Drosophila melanogaster CG34034, Uncharacterized protein

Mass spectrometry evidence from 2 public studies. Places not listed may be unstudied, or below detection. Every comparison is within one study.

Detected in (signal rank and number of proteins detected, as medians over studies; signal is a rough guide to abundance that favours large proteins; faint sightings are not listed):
male accessory gland: rank 670 of 1500 (1 study)
female reproductive tract: rank 750 of 1700 (1 study)

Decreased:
salm knockdown vs wild type, in indirect flight muscles of adult Drosophila melanogaster: 3.9-fold (n=2)